## Cox7b (Cytochrome c oxidase subunit 7B, mitochondrial), Rattus norvegicus

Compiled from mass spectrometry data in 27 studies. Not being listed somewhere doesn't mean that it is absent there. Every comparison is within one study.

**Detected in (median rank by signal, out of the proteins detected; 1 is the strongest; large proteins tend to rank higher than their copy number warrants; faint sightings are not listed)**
• left ventricle | no. 610 of 5400 (1 study)
• right ventricle | no. 890 of 5300 (1 study)
• left atrium | no. 1000 of 5600 (1 study)
• spinal cord | no. 950 of 4900 (3 studies, 700 to 1600)
• right atrium | no. 1400 of 5700 (1 study)
• atrial cardiomyocytes | no. 1300 of 4400 (1 study)
• heart | no. 970 of 2100 (5 studies, 240 to 2000)
• neocortex | no. 1300 of 3300 (1 study)
• INS-1E cells | no. 2300 of 10000 (1 study)
• neurointermediate lobe of pituitary | no. 2300 of 7400 (2 studies, 2000 to 2700)
• lateral septum | no. 1900 of 3800 (1 study)
• hippocampus | no. 2200 of 4400 (5 studies, 1000 to 4000)
• cardiomyocyte-neuron co-culture | no. 1600 of 2500 (1 study)
• cardiomyocytes | no. 2600 of 4700 (2 studies, 2400 to 2800)
• medial prefrontal cortex | no. 2700 of 4500 (1 study)
• frontal cortex | no. 3300 of 5800 (2 studies, 2700 to 3800)

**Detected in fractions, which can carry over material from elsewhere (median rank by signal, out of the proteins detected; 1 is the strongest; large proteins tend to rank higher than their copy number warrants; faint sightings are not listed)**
• INS-1E cells, nucleus | no. 980 of 9300 (1 study)
• L6 myoblasts, membranes | no. 820 of 6200 (1 study)
• right ventricle, mitochondria | no. 530 of 2500 (1 study)

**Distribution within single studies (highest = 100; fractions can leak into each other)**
• fractions of INS-1E cells: nucleus 100, whole 23, membranes 10

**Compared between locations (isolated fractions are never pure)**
• femoral bone tissue of rats | defect callus with scaffold vs contralateral bone, diabetic rats, 21 days | 1.5-fold higher (n=4)
• Rattus norvegicus INS-1E cells | membrane fraction vs total lysate | 2.8-fold lower (n=3)
• Rattus norvegicus INS-1E cells | nucleus vs total lysate | 4-fold higher (n=3)